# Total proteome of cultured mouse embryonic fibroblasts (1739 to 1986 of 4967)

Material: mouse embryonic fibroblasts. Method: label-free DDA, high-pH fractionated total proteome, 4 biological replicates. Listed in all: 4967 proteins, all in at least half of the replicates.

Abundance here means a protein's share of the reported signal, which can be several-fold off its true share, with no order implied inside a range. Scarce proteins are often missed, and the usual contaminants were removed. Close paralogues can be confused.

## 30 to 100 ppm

| Gene | Name |
| --- | --- |
| Abcf3 | ATP-binding cassette sub-family F member 3 |
| Abi1 | Abl interactor 1 |
| Acadm | Medium-chain specific acyl-CoA dehydrogenase, mitochondrial |
| Actbl2 | Beta-actin-like protein 2 |
| Acy1 | Aminoacylase-1 |
| Ada | Adenosine deaminase |
| Akr1b8 | Aldose reductase-related protein 2 |
| Alad | Delta-aminolevulinic acid dehydratase |
| Anapc2 | Anaphase-promoting complex subunit 2 |
| Anapc4 | Anaphase-promoting complex subunit 4 |
| Ankle2 | Ankyrin repeat and LEM domain-containing protein 2 |
| Ankrd28 | Serine/threonine-protein phosphatase 6 regulatory ankyrin repeat subunit A |
| Apoo | MICOS complex subunit Mic26 |
| Aqr | RNA helicase aquarius |
| Arf6 | ADP-ribosylation factor 6 |
| Arfgap2 | ADP-ribosylation factor GTPase-activating protein 2 |
| Arl8b | ADP-ribosylation factor-like protein 8B |
| Atp1b3 | Sodium/potassium-transporting ATPase subunit beta-3 |
| Atp5mk | ATP synthase F(0) complex subunit k, mitochondrial |
| Baz1a | Bromodomain adjacent to zinc finger domain protein 1A |
| Bcar1 | Breast cancer anti-estrogen resistance protein 1 |
| Bpnt1 | 3'(2'),5'-bisphosphate nucleotidase 1 |
| Bud23 | 18S rRNA (guanine-N(7))-methyltransferase |
| Camk2d | Calcium/calmodulin-dependent protein kinase type II subunit delta |
| Camsap1 | Calmodulin-regulated spectrin-associated protein 1 |
| Cand2 | Cullin-associated NEDD8-dissociated protein 2 |
| Cbr1 | Carbonyl reductase [NADPH] 1 |
| Ccar1 | Cell division cycle and apoptosis regulator protein 1 |
| Ccar2 | Cell cycle and apoptosis regulator protein 2 |
| Ccna2 | Cyclin-A2 |
| Cd2bp2 | CD2 antigen cytoplasmic tail-binding protein 2 |
| Cdh2 | Cadherin-2 |
| Celf1 | CUGBP Elav-like family member 1 |
| Chaf1b | Chromatin assembly factor 1 subunit B |
| Cherp | Calcium homeostasis endoplasmic reticulum protein |
| Chmp5 | Charged multivesicular body protein 5 |
| Chp1 | Calcineurin B homologous protein 1 |
| Cisd1 | CDGSH iron-sulfur domain-containing protein 1 |
| Clasp1 | CLIP-associating protein 1 |
| Clip1 | CAP-Gly domain-containing linker protein 1 |
| Cnpy4 | Protein canopy homolog 4 |
| Cog5 | Conserved oligomeric Golgi complex subunit 5 |
| Col4a1 | Collagen alpha-1(IV) chain |
| Col4a2 | Collagen alpha-2(IV) chain |
| Crlf1 | Cytokine receptor-like factor 1 |
| Crnkl1 | Crooked neck-like protein 1 |
| Csnk2b | Casein kinase II subunit beta |
| Ctbp2 | C-terminal-binding protein 2 |
| Ctnnbl1 | Beta-catenin-like protein 1 |
| Ctsa | Lysosomal protective protein |
| Cul1 | Cullin-1 |
| Cyb5r1 | NADH-cytochrome b5 reductase 1 |
| Dbnl | Drebrin-like protein |
| Ddx10 | Probable ATP-dependent RNA helicase DDX10 |
| Ddx20 | Probable ATP-dependent RNA helicase DDX20 |
| Decr1 | 2,4-dienoyl-CoA reductase [(3E)-enoyl-CoA-producing], mitochondrial |
| Diaph1 | Protein diaphanous homolog 1 |
| Dimt1 | Dimethyladenosine transferase |
| Dnajc11 | DnaJ homolog subfamily C member 11 |
| Dnajc9 | DnaJ homolog subfamily C member 9 |
| Dnm1 | Dynamin-1 |
| Echs1 | Enoyl-CoA hydratase, mitochondrial |
| Eef1e1 | Eukaryotic translation elongation factor 1 epsilon-1 |
| Efhd2 | EF-hand domain-containing protein D2 |
| Eif2b1 | Translation initiation factor eIF2B subunit alpha |
| Elac2 | Zinc phosphodiesterase ELAC protein 2 |
| Elmo2 | Engulfment and cell motility protein 2 |
| Elp2 | Elongator complex protein 2 |
| Emc4 | ER membrane protein complex subunit 4 |
| Enpp1 | Ectonucleotide pyrophosphatase/phosphodiesterase family member 1 |
| Eps8 | Epidermal growth factor receptor kinase substrate 8 |
| Erc1 | ELKS/Rab6-interacting/CAST family member 1 |
| Ero1a | ERO1-like protein alpha |
| Fam107b | Protein FAM107B |
| Filip1l | Filamin A-interacting protein 1-like |
| Fundc2 | FUN14 domain-containing protein 2 |
| Gak | Cyclin-G-associated kinase |
| Gapvd1 | GTPase-activating protein and VPS9 domain-containing protein 1 |
| Gatad2a | Transcriptional repressor p66 alpha |
| Gatad2b | Transcriptional repressor p66-beta |
| Gclm | Glutamate--cysteine ligase regulatory subunit |
| Gipc1 | PDZ domain-containing protein GIPC1 |
| Gmds | GDP-mannose 4,6 dehydratase |
| Gmppb | Mannose-1-phosphate guanylyltransferase catalytic subunit beta |
| Golga2 | Golgin subfamily A member 2 |
| Grb2 | Growth factor receptor-bound protein 2 |
| Grhpr | Glyoxylate reductase/hydroxypyruvate reductase |
| Grsf1 | G-rich sequence factor 1 |
| Hgh1 | Protein HGH1 homolog |
| Hgs | Hepatocyte growth factor-regulated tyrosine kinase substrate |
| Higd1a | HIG1 domain family member 1A, mitochondrial |
| Hip1 | Huntingtin-interacting protein 1 |
| Hoxd13 | Homeobox protein Hox-D13 |
| Irf2bp1 | Interferon regulatory factor 2-binding protein 1 |
| Junb | Transcription factor JunB |
| Kank2 | KN motif and ankyrin repeat domain-containing protein 2 |
| Kif23 | Kinesin-like protein KIF23 |
| Kif2a | Kinesin-like protein KIF2A |
| Kif4 | Chromosome-associated kinesin KIF4 |
| Kpna1 | Importin subunit alpha-5 |
| Lamb2 | Laminin subunit beta-2 |
| Lrrc8a | Volume-regulated anion channel subunit LRRC8A |
| Lsm14a | Protein LSM14 homolog A |
| Lsm5 | U6 snRNA-associated Sm-like protein LSm5 |
| Ltbp1 | Latent-transforming growth factor beta-binding protein 1 |
| Ltbp2 | Latent-transforming growth factor beta-binding protein 2 |
| Lypla1 | Acyl-protein thioesterase 1 |
| Maged1 | Melanoma-associated antigen D1 |
| Marcks | Myristoylated alanine-rich C-kinase substrate |
| Mat2b | Methionine adenosyltransferase 2 subunit beta |
| Mcu | Calcium uniporter protein, mitochondrial |
| Med1 | Mediator of RNA polymerase II transcription subunit 1 |
| Mia3 | Transport and Golgi organization protein 1 homolog |
| Mmp14 | Matrix metalloproteinase-14 |
| Mogs | Mannosyl-oligosaccharide glucosidase |
| Mre11 | Double-strand break repair protein MRE11 |
| Mrpl11 | Large ribosomal subunit protein uL11m |
| Mrpl38 | Large ribosomal subunit protein mL38 |
| Mrpl4 | Large ribosomal subunit protein uL4m |
| Msrb3 | Methionine-R-sulfoxide reductase B3, mitochondrial |
| Msto1 | Protein misato homolog 1 |
| Mydgf | Myeloid-derived growth factor |
| Naa20 | N-alpha-acetyltransferase 20 |
| Ncs1 | Neuronal calcium sensor 1 |
| Ndc1 | Nucleoporin NDC1 |
| Ndufa10 | NADH dehydrogenase [ubiquinone] 1 alpha subcomplex subunit 10, mitochondrial |
| Ndufaf2 | NADH dehydrogenase [ubiquinone] 1 alpha subcomplex assembly factor 2 |
| Ndufb4 | NADH dehydrogenase [ubiquinone] 1 beta subcomplex subunit 4 |
| Ndufs4 | NADH dehydrogenase [ubiquinone] iron-sulfur protein 4, mitochondrial |
| Necap1 | Adaptin ear-binding coat-associated protein 1 |
| Ngdn | Neuroguidin |
| Nherf1 | Na(+)/H(+) exchange regulatory cofactor NHE-RF1 |
| Nit2 | Omega-amidase NIT2 |
| Nmral1 | NmrA-like family domain-containing protein 1 |
| Noc4l | Nucleolar complex protein 4 homolog |
| Nol6 | Nucleolar protein 6 |
| Nol9 | Polynucleotide 5'-hydroxyl-kinase NOL9 |
| Nop9 | Nucleolar protein 9 |
| Nptn | Neuroplastin |
| Ntmt1 | N-terminal Xaa-Pro-Lys N-methyltransferase 1 |
| Nup54 | Nuclear pore complex protein Nup54 |
| Nup85 | Nuclear pore complex protein Nup85 |
| Nxn | Nucleoredoxin |
| Obsl1 | Obscurin-like protein 1 |
| Ogfr | Opioid growth factor receptor |
| P3h1 | Prolyl 3-hydroxylase 1 |
| P3h4 | Endoplasmic reticulum protein SC65 |
| Pdia5 | Protein disulfide-isomerase A5 |
| Pepd | Xaa-Pro dipeptidase |
| Pex14 | Peroxisomal membrane protein PEX14 |
| Pfdn1 | Prefoldin subunit 1 |
| Pin4 | Peptidyl-prolyl cis-trans isomerase NIMA-interacting 4 |
| Pip4p2 | Type 2 phosphatidylinositol 4,5-bisphosphate 4-phosphatase |
| Plekho2 | Pleckstrin homology domain-containing family O member 2 |
| Pmpca | Mitochondrial-processing peptidase subunit alpha |
| Pnn | Pinin |
| Poglut2 | Protein O-glucosyltransferase 2 |
| Poldip2 | Polymerase delta-interacting protein 2 |
| Pole4 | DNA polymerase epsilon subunit 4 |
| Ppie | Peptidyl-prolyl cis-trans isomerase E |
| Ppm1b | Protein phosphatase 1B |
| Ppp1r13l | RelA-associated inhibitor |
| Ppp4r3a | Serine/threonine-protein phosphatase 4 regulatory subunit 3A |
| Prim2 | DNA primase large subunit |
| Prkaa1 | 5'-AMP-activated protein kinase catalytic subunit alpha-1 |
| Prkaca | cAMP-dependent protein kinase catalytic subunit alpha |
| Prkacb | cAMP-dependent protein kinase catalytic subunit beta |
| Prpf3 | U4/U6 small nuclear ribonucleoprotein Prp3 |
| Prpf31 | U4/U6 small nuclear ribonucleoprotein Prp31 |
| Prpf6 | Pre-mRNA-processing factor 6 |
| Prpsap1 | Phosphoribosyl pyrophosphate synthase-associated protein 1 |
| Prune1 | Exopolyphosphatase PRUNE1 |
| Ptges2 | Prostaglandin E synthase 2 |
| Pycr3 | Pyrroline-5-carboxylate reductase 3 |
| Rab5b | Ras-related protein Rab-5B |
| Rad21 | Double-strand-break repair protein rad21 homolog |
| Rap1b | Ras-related protein Rap-1b |
| Rbm33 | RNA-binding protein 33 |
| Rbx1 | E3 ubiquitin-protein ligase RBX1 |
| Rcn1 | Reticulocalbin-1 |
| Rfc1 | Replication factor C subunit 1 |
| Riox2 | Ribosomal oxygenase 2 |
| RO60 | RNA-binding protein Ro60 |
| Rock2 | Rho-associated protein kinase 2 |
| Rpa2 | Replication protein A 32 kDa subunit |
| Rpap3 | RNA polymerase II-associated protein 3 |
| Rprd1a | Regulation of nuclear pre-mRNA domain-containing protein 1A |
| Rps6ka4 | Ribosomal protein S6 kinase alpha-4 |
| RtcA | RNA 3'-terminal phosphate cyclase |
| Sar1b | Small COPII coat GTPase SAR1B |
| Scamp2 | Secretory carrier-associated membrane protein 2 |
| Scpep1 | Retinoid-inducible serine carboxypeptidase |
| Sec13 | Protein SEC13 homolog |
| Sec23ip | SEC23-interacting protein |
| Seh1l | Nucleoporin SEH1 |
| Septin5 | Septin-5 |
| Serpinf1 | Pigment epithelium-derived factor |
| Sh3bp1 | SH3 domain-binding protein 1 |
| Shc1 | SHC-transforming protein 1 |
| Slc12a9 | Solute carrier family 12 member 9 |
| Slc1a5 | Neutral amino acid transporter B(0) |
| Slc4a7 | Sodium bicarbonate cotransporter 3 |
| Smtn | Smoothelin |
| Snx1 | Sorting nexin-1 |
| Snx17 | Sorting nexin-17 |
| Sorbs3 | Vinexin |
| Sorcs2 | VPS10 domain-containing receptor SorCS2 |
| Sparc | SPARC |
| Spcs3 | Signal peptidase complex subunit 3 |
| Sptlc2 | Serine palmitoyltransferase 2 |
| Sqstm1 | Sequestosome-1 |
| Srp14 | Signal recognition particle 14 kDa protein |
| Sting1 | Stimulator of interferon genes protein |
| Strn | Striatin |
| Stxbp1 | Syntaxin-binding protein 1 |
| Suz12 | Polycomb protein Suz12 |
| Swi5 | DNA repair protein SWI5 homolog |
| Sympk | Symplekin |
| Tacc3 | Transforming acidic coiled-coil-containing protein 3 |
| Tgfb1i1 | Transforming growth factor beta-1-induced transcript 1 protein |
| Thoc1 | THO complex subunit 1 |
| Tmem14c | Transmembrane protein 14C |
| Tpd52 | Tumor protein D52 |
| Trim32 | E3 ubiquitin-protein ligase TRIM32 |
| Trnt1 | CCA tRNA nucleotidyltransferase 1, mitochondrial |
| Tsg101 | Tumor susceptibility gene 101 protein |
| Tsnax | Translin-associated protein X |
| Txndc9 | Thioredoxin domain-containing protein 9 |
| U2surp | U2 snRNP-associated SURP motif-containing protein |
| Ube2i | SUMO-conjugating enzyme UBC9 |
| Ube2r2 | Ubiquitin-conjugating enzyme E2 R2 |
| Ube2s | Ubiquitin-conjugating enzyme E2 S |
| Ubr5 | E3 ubiquitin-protein ligase UBR5 |
| Ubxn7 | UBX domain-containing protein 7 |
| Ufm1 | Ubiquitin-fold modifier 1 |
| Usp19 | Ubiquitin carboxyl-terminal hydrolase 19 |
| Usp7 | Ubiquitin carboxyl-terminal hydrolase 7 |
| Utp18 | U3 small nucleolar RNA-associated protein 18 homolog |
| Utp20 | Small subunit processome component 20 homolog |
| Vps18 | Vacuolar protein sorting-associated protein 18 homolog |
| Washc2 | WASH complex subunit 2 |
| Wdr12 | Ribosome biogenesis protein WDR12 |
| Wls | Protein wntless homolog |
| Xpo4 | Exportin-4 |
| Yme1l1 | ATP-dependent zinc metalloprotease YME1L1 |
| Zc3hav1 | Zinc finger CCCH-type antiviral protein 1 |
| Zfr | Zinc finger RNA-binding protein |
| Zw10 | Centromere/kinetochore protein zw10 homolog |